Title: Protein changes from late pachytene to early diplotene in mouse spermatocytes (1 to 409 of 1228)

At diplotene, the synaptonemal complex disassembles and homologous chromosomes stay joined only at crossovers as the cell prepares for the first meiotic division. Late pachytene and early diplotene spermatocytes were isolated from mouse testis and compared by label-free mass spectrometry.

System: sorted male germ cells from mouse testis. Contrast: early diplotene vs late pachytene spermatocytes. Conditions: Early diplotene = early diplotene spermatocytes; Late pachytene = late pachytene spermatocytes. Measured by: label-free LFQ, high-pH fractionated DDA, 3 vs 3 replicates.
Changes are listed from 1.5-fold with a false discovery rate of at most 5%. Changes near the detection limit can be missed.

Of 6643 proteins tested, 583 were higher and 645 lower in “Early diplotene” than in “Late pachytene”.

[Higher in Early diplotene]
symbol	accession	fold	same_direction_in
Eras	Q7TN89	1900×	2/2
Arap2	Q8BZ05	480×	3/3
Zc3hav1	Q3UPF5	350×	3/3
Hacd2	Q9D3B1	56×	3/3
H3c2/H3c1	P84228	46×	3/3
Hmgn1	P18608	28×	2/2
Gpsm1	Q6IR34	20×	3/3
Atp5mj	P56379	17×	3/3
Prss21	Q9JHJ7	16×	3/3
Chpf	Q6IQX7	16×	3/3
Tbp/Tbpl2	P29037	14×	3/3
Actbl2	Q8BFZ3	14×	3/3
Kif19	Q99PT9	13×	3/3
Rps28	P62858	13×	3/3
Lima1	Q9ERG0	12×	3/3
Prkar2b	P31324	11×	3/3
Arid1b	E9Q4N7	11×	3/3
Izumo4	D3Z690	10×	3/3
Ccdc178	Q8CDV0	9.8×	3/3
Ccna1	Q61456	9.6×	3/3
Gatm	Q9D964	8.9×	3/3
Map3k2	Q61083	8.7×	3/3
Rnf168	Q80XJ2	8.7×	3/3
Sdccag8	Q80UF4	8.6×	3/3
Zdbf2	Q5SS00	8.5×	3/3
Tekt3	Q6X6Z7	8.1×	3/3
Pygl	Q9ET01	7.9×	3/3
Nherf2	Q9JHL1	7.8×	2/2
Mt1	P02802	7.2×	3/3
Echdc2	Q3TLP5	7×	3/3
Mreg	Q6NVG5	7×	3/3
Pknox1	O70477	6.7×	3/3
Phldb1	Q6PDH0	6.6×	3/3
Higd2a	Q9CQJ1	6.6×	3/3
Rpusd3	Q14AI6	6.3×	3/3
Selenbp1/Selenbp2	P17563	6.3×	3/3
Tk1	P04184	6.1×	2/2
Slc2a8	Q9JIF3	6.1×	3/3
Plcb3	P51432	5.9×	3/3
Man2a1	P27046	5.8×	3/3
Mboat2	Q8R3I2	5.5×	2/2
Timm8b	P62077	5.4×	3/3
Acsbg1	Q99PU5	5.3×	3/3
Ccdc89	Q9DA73	5.2×	3/3
Dnai2	A2AC93	5.1×	3/3
Tor3a	Q9ER38	5×	3/3
Catspere	P0DP43	5×	3/3
Pou5f2	Q9DAC9	4.9×	3/3
Cacna1h	O88427	4.9×	3/3
Sh3bp1	P55194	4.9×	3/3
Chac2	Q9CQG1	4.7×	3/3
Sgsm3	Q8VCZ6	4.5×	3/3
Map2	P20357	4.4×	3/3
Brms1l	Q3U1T3	4.4×	3/3
Clmn	Q8C5W0	4.4×	3/3
Themis2	Q91YX0	4.2×	2/2
Tcte1	A6H639	4.2×	3/3
Ptpn13	Q64512	4.2×	3/3
Eurl	Q9D7G4	4.1×	3/3
Tanc2	A2A690	4.1×	3/3
Tprn	A2AI08	4.1×	3/3
Iqca1l	A6H690	4×	3/3
Ggn	Q80WJ1	4×	3/3
Dnai4	E9PYY5	4×	3/3
Ehmt1	Q5DW34	4×	2/2
Pudp	Q9D5U5	4×	3/3
Hpca	P84075	3.9×	3/3
Sh3d19	Q91X43	3.9×	3/3
Col1a1	P11087	3.9×	3/3
Kif7	B7ZNG0	3.9×	2/2
Pbp2	Q8VIN1	3.9×	3/3
Pola1	P33609	3.8×	3/3
Eef1a2	P62631	3.8×	2/2
Drap1	Q9D6N5	3.8×	3/3
Nfatc3	P97305	3.7×	3/3
Mt2	P02798	3.7×	3/3
Mpdz	Q8VBX6	3.7×	3/3
Kif21a	Q9QXL2	3.7×	3/3
Tmem115	Q9WUH1	3.7×	3/3
Mboat7	Q8CHK3	3.7×	3/3
Dnaaf6	Q3KNI6	3.6×	3/3
Rpl31	P62900	3.5×	3/3
Cfap20	Q8BTU1	3.5×	3/3
Znf518a	B2RRF6	3.4×	3/3
Yipf5	Q9EQQ2	3.4×	3/3
Clspn	Q80YR7	3.4×	3/3
Znf687	Q9D2D7	3.4×	3/3
Bckdhb	Q6P3A8	3.4×	3/3
Cybc1	Q3TYS2	3.4×	3/3
Patl1	Q3TC46	3.3×	3/3
Rab5c	P35278	3.3×	3/3
Akt1	P31750	3.3×	3/3
Pdxk	Q8K183	3.3×	3/3
Ift46	Q9DB07	3.3×	3/3
Kcnmb4	Q9JIN6	3.3×	3/3
Rpl37a	P61514	3.3×	3/3
Zbtb43	Q9DAI4	3.3×	3/3
Tdrd6	P61407	3.3×	3/3
Efcab6	Q6P1E8	3.3×	3/3
Cfap43	E9Q7R9	3.2×	3/3
Asap2	Q7SIG6	3.2×	3/3
Ppp3r2	Q63811	3.2×	3/3
Spata17	Q9D552	3.1×	3/3
Papolb	Q9WVP6	3.1×	3/3
Terb1	Q8C0V1	3.1×	3/3
Adam18	Q9R157	3.1×	3/3
Lrch2	Q3UMG5	3×	3/3
Zpbp2	Q6X786	3×	3/3
Tex22	Q9D9U4	3×	3/3
Cyp2u1	Q9CX98	3×	3/3
Rwdd2a	Q9D9S3	3×	3/3
Rpl29	P47915	3×	3/3
Tor2a	Q8R1J9	2.9×	3/3
Tst	P52196	2.9×	3/3
Ubxn8	Q9QZ49	2.9×	3/3
Ncor2	Q9WU42	2.9×	3/3
Ak8	Q32M07	2.9×	3/3
Rps29	P62274	2.8×	3/3
Bcl2l1	Q64373	2.8×	3/3
Smarca2	Q6DIC0	2.8×	3/3
Carhsp1	Q9CR86	2.8×	3/3
Cabs1	Q8C633	2.8×	3/3
Dpy19l1	A6X919	2.8×	3/3
Dnah2	P0C6F1	2.8×	3/3
Ubn2	Q80WC1	2.8×	3/3
Pfn2	Q9JJV2	2.8×	3/3
Haspin	Q9Z0R0	2.7×	3/3
Tekt2	Q922G7	2.7×	3/3
Nebl	Q0II04	2.7×	3/3
Stkld1	Q80YS9	2.7×	3/3
Pfkp	Q9WUA3	2.7×	3/3
Ccdc62	E9PVD1	2.7×	3/3
Aven	Q9D9K3	2.7×	3/3
Ctsa	P16675	2.7×	3/3
Fam170a	Q66LM6	2.7×	3/3
Gpsm2	Q8VDU0	2.7×	3/3
Agbl4	Q09LZ8	2.7×	3/3
Zcchc4	Q8BKW4	2.7×	3/3
Abhd17a	Q99JW1	2.6×	3/3
Cage1	Q5IR70	2.6×	3/3

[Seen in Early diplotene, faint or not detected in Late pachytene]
gene	accession	replicates_detected
Gtpbp3	Q923K4	3/3
Pecr	Q99MZ7	3/3
Stambpl1	Q76N33	3/3
Rbpms2	Q8VC52	3/3
Cnot6	Q8K3P5	3/3
Ric8b	Q80XE1	3/3
Anxa3	O35639	3/3
Rftn1	Q6A0D4	3/3
Dnmt3l	Q9CWR8	3/3
Rhpn2	Q8BWR8	3/3
Dph7	Q9CYU6	3/3
Tmem237	Q3V0J1	3/3
Atp1a2	Q6PIE5	3/3
Efcab8	Q8C9R9	3/3
Zfp292	Q9Z2U2	3/3
Rrm2b	Q6PEE3	3/3
Abat	P61922	3/3
Dmc1	Q61880	3/3
Prrc2b	Q7TPM1	3/3
Pdzd9	Q9D9M4	3/3
Sigmar1	O55242	3/3

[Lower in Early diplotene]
gene_name	protein_id	fold	same_direction_in
Rab11fip4	Q8BQP8	27×	2/2
Jarid2	Q62315	18×	3/3
Ptma	P26350	17×	3/3
Meiob	Q9D513	16×	2/2
Maob	Q8BW75	15×	2/2
Rgs12	Q8CGE9	13×	3/3
Nip7	Q9CXK8	13×	2/2
Acadsb	Q9DBL1	13×	3/3
Tubb6	Q922F4	12×	2/2
Endog	O08600	12×	3/3
Myo1b	P46735	10×	3/3
Rnaseh2c	Q9CQ18	10×	3/3
Dicer1	Q8R418	8.9×	3/3
Myo1d	Q5SYD0	8.9×	3/3
Pals1	Q9JLB2	8.9×	3/3
Shoc1	A2ALV5	8.8×	3/3
Med19	Q8C1S0	8.6×	2/2
Plin3	Q9DBG5	8.5×	3/3
Rnaseh2b	Q80ZV0	7.7×	2/2
Ndufa4	Q62425	7.3×	3/3
Erap1	Q9EQH2	7.3×	3/3
Ccdc90b	Q8C3X2	7.1×	3/3
Plod3	Q9R0E1	6.7×	3/3
Riox2	Q8CD15	6.7×	3/3
Glb1l3	A2RSQ1	6.4×	3/3
Pole	Q9WVF7	6.4×	2/2
Sptbn1	Q62261	5.8×	3/3
Spata16	Q8C636	5.8×	3/3
Tmem35b	Q3U0Y2	5.7×	3/3
Fkbp10	Q61576	5.7×	2/2
Usp3	Q91W36	5.5×	3/3
Sar1a	P36536	5.5×	3/3
Akap13	E9Q394	5.4×	3/3
Snx16	Q8C080	5.4×	3/3
H2az2/H2az1	Q3THW5	5.3×	3/3
Poli	Q6R3M4	5.3×	3/3
Evl	P70429	5.1×	3/3
Cggbp1	Q8BHG9	5.1×	3/3
Prim2	P33610	5×	3/3
Rac1	P63001	4.9×	3/3
Paip2b	Q91W45	4.8×	3/3
Tnrc6a	Q3UHK8	4.6×	3/3
Dtl	Q3TLR7	4.5×	3/3
Rad54b	Q6PFE3	4.5×	3/3
Ntan1	Q64311	4.4×	3/3
Adarb1	Q91ZS8	4.4×	2/2
Stk3	Q9JI10	4.4×	3/3
Mcmbp	Q8R3C0	4.3×	3/3
Pwp1	Q99LL5	4.3×	3/3
Slc12a2	P55012	4.3×	3/3
Abi1	Q8CBW3	4.3×	3/3
Kri1	Q8VDQ9	4.3×	3/3
Ier3ip1	Q9CR20	4.2×	3/3
Wiz	O88286	4.2×	3/3
Camk4	P08414	4.1×	3/3
Fcho2	Q3UQN2	4.1×	3/3
Nol10	Q5RJG1	4.1×	3/3
Mov10	P23249	4.1×	3/3
Ddx47	Q9CWX9	4.1×	3/3
Ppp1r12b	Q8BG95	4×	3/3
Mgat5	Q8R4G6	3.9×	3/3
Psmg2	Q9EST4	3.9×	3/3
Tmem33	Q9CR67	3.8×	3/3
Adi1	Q99JT9	3.8×	3/3
Atp1b3	P97370	3.8×	3/3
Hfm1	D3Z4R1	3.8×	3/3
Pin4	Q9CWW6	3.7×	2/2
Pole4	Q9CQ36	3.7×	3/3
Apaf1	O88879	3.6×	3/3
Nphp3	Q7TNH6	3.6×	3/3
Selenoh	Q3UQA7	3.6×	3/3
Nsun5	Q8K4F6	3.6×	3/3
Cd82	P40237	3.6×	2/2
Itsn2	Q9Z0R6	3.6×	3/3
Znf22	Q9ERU3	3.6×	3/3
Usp26	Q99MX1	3.6×	3/3
Dab2ip	Q3UHC7	3.5×	3/3
Slc25a51	Q5HZI9	3.5×	2/2
H2bu2/H2bc26/H2bc21	Q9D2U9	3.5×	3/3
Gigyf1	Q99MR1	3.4×	3/3
Styx	Q60969	3.4×	3/3
Dlg1	Q811D0	3.4×	3/3
Ccdc66	Q6NS45	3.4×	3/3
Cdk4	P30285	3.4×	3/3
Utp25	Q8BTT6	3.3×	3/3
Noc3l	Q8VI84	3.3×	3/3
Trdmt1	O55055	3.3×	3/3
Txlng	Q8BHN1	3.3×	2/2
Serpina5	P70458	3.2×	3/3
Kiaa1549	Q68FD9	3.2×	2/2
Mrpl52	Q9D0Y8	3.1×	3/3
Cibar1	Q8BP22	3.1×	3/3
Dnd1	Q6VY05	3.1×	3/3
Ccdc15	Q8C9M2	3.1×	3/3
Prkar2a	P12367	3.1×	3/3
Fxn	O35943	3.1×	2/2
Pcna	P17918	3.1×	3/3
Dnajb9	Q9QYI6	3.1×	3/3
Nme2	Q01768	3.1×	3/3
Smarcad1	Q04692	3×	3/3
Lamp2	P17047	3×	3/3
Mgme1	Q9CXC3	3×	3/3
Mpc2	Q9D023	3×	3/3
Phc1	Q64028	3×	3/3
Pstk	Q8BP74	3×	2/2
Bard1	O70445	3×	2/2
Casp3	P70677	3×	2/2
Hook3	Q8BUK6	3×	3/3
Itgb1	P09055	3×	3/3
Arf2	Q8BSL7	2.9×	3/3
Hnrnph2	P70333	2.9×	3/3
Gnas	Q6R0H7	2.8×	3/3
Taf13	P61216	2.8×	3/3
Irf2bp1	Q8R3Y8	2.8×	3/3
Emd	O08579	2.8×	3/3
Henmt1	Q8CAE2	2.8×	3/3
Ftsj3	Q9DBE9	2.8×	3/3
Uros	P51163	2.8×	3/3
Poln	Q7TQ07	2.8×	3/3
Usp28	Q5I043	2.8×	3/3
Fads2	Q9Z0R9	2.8×	3/3
Ostc	Q78XF5	2.8×	3/3
Med25	Q8VCB2	2.8×	3/3
Bcl2l13	P59017	2.7×	3/3
Hsd3b1	P24815	2.7×	3/3
Dimt1	Q9D0D4	2.7×	3/3
Glcci1	Q8K3I9	2.7×	3/3
Micu2	Q8CD10	2.7×	3/3
Ska3	Q8C263	2.7×	3/3
Fto	Q8BGW1	2.6×	3/3
Cers2	Q924Z4	2.6×	3/3
Coa5	Q99M07	2.6×	3/3
Gpn3	Q9D3W4	2.6×	3/3
Atf7ip	Q7TT18	2.6×	3/3
Ankrd40	Q5SUE8	2.6×	3/3
Tsen34	Q8BMZ5	2.6×	3/3
Tasor2	Q5DTT3	2.6×	3/3
Herpud1	Q9JJK5	2.6×	3/3
Anxa6	P14824	2.5×	3/3
Acaa1b	Q8VCH0	2.5×	3/3

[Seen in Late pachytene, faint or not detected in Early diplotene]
symbol	protein_id	replicates_detected
Ccdc183	A2AJB1	3/3
P4ha1	Q60715	3/3
Spata22	Q5SV06	3/3
Mmtag2	Q99LX5	3/3
Inf2	Q0GNC1	3/3
Kct2	Q8K201	3/3
Rev3l	Q61493	3/3
Bnip3l	Q9Z2F7	3/3
Grcc10	O35127	3/3
Ak6	Q8VCP8	3/3
Commd10	Q8JZY2	3/3
Tmem201	A2A8U2	3/3
Cdt1	Q8R4E9	3/3
Nhp2	Q9CRB2	3/3
Rab5a	Q9CQD1	3/3
Slc25a36	Q922G0	3/3
Palld	Q9ET54	3/3
Rtkn2	Q14B46	3/3
Tp53bp2	Q8CG79	3/3
Zcwpw1	Q6IR42	3/3
Pja2	Q80U04	3/3
Lcmt2	Q8BYR1	3/3
Tia1	P52912	3/3
Kctd3	Q8BFX3	3/3
Cpeb1	P70166	3/3
Creg1	O88668	3/3
Patj	Q63ZW7	3/3
Syngr1	O55100	3/3
Ncoa6	Q9JL19	3/3
Wwp2	Q9DBH0	3/3
Hebp1	Q9R257	3/3
Lzts2	Q91YU6	3/3
Ppil6	Q9D6D8	3/3
Map3k5	O35099	3/3
Ccdc57	Q6PHN1	3/3
Nudt17	Q9CWD3	3/3
Mthfs	Q9D110	3/3
Creld1	Q91XD7	3/3
Cfap95	Q9CQC3	3/3
H2al1a	Q5M8Q2	3/3
Casz1	Q9CWL2	3/3
Svil	Q8K4L3	3/3
Hyal2	O35632	3/3
Ubxn2a	Q99KJ0	3/3
Arhgef18	Q6P9R4	3/3
Itprid2	Q922B9	3/3
Rpusd4	Q9CWX4	3/3
Airim	Q499E6	3/3
Plod2	Q9R0B9	3/3
Fmr1nb	Q80ZA7	3/3
Arnt	P53762	3/3
Bzw2	Q91VK1	3/3
Xlr3a	Q60595	3/3
Rhebl1	Q9D8T3	3/3
Ap3m2	Q8R2R9	3/3
Zbtb24	Q80X44	3/3
Rab3a	P63011	3/3
Mcph1	Q7TT79	3/3
Nrbf2	Q8VCQ3	3/3
Arrb2	Q91YI4	3/3
Tgs1	Q923W1	3/3
Mbnl3	Q8R003	3/3
Ugcg	O88693	3/3
Msh5	Q9QUM7	3/3
Kdm4c	Q8VCD7	3/3
Hipk4	Q3V016	3/3
Grn	P28798	3/3
Morc1	Q9WVL5	3/3
Nqo2	Q9JI75	3/3
Peg10	Q7TN75	3/3
Cacna2d1	O08532	3/3
Esco2	Q8CIB9	3/3
Otud3	B1AZ99	3/3
Col6a1	Q04857	3/3
Pxdn	Q3UQ28	3/3
Zdhhc3	Q8R173	3/3
Trim71	Q1PSW8	3/3
Arhgap21	Q6DFV3	3/3
Togaram1	Q6A070	3/3
Rasa2	P58069	3/3
Ocrl	Q6NVF0	3/3
Dgcr2	P98154	3/3
Tspyl1	O88852	3/3
Thap1	Q8CHW1	3/3
Rbfa	Q6P3B9	3/3
Cdc42se2	Q8BGH7	3/3
Krt8	P11679	3/3
Lpp	Q8BFW7	3/3
Unk	Q8BL48	3/3
Ccdc43	Q9CR29	3/3
Fem1c	Q8CEF1	3/3
Snx8	Q8CFD4	3/3
Spin1	Q61142	3/3
Cyth3	O08967	3/3
Ston2	Q8BZ60	3/3
Tmem143	Q8VD26	3/3
Q9D9S1	Q9D9S1	3/3
Pole2	O54956	3/3
Hykk	Q5U5V2	3/3
Ganc	Q8BVW0	3/3
Pfkfb2	P70265	3/3
Ss18l1	Q8BW22	3/3
Col1a2	Q01149	3/3
Suv39h1	O54864	3/3
Kctd7	Q8BJK1	3/3
Rgl2	Q61193	3/3
Cimip4	Q9D9J2	3/3
Pdk1	Q8BFP9	3/3

Cyclin A1, which is required for the spermatocyte meiotic division, rises at early diplotene together with sperm proteins such as IZUMO4, testisin and tektin-3. Recombination proteins MEIOB and SHOC1 fall, and SPATA22 was detected only at late pachytene.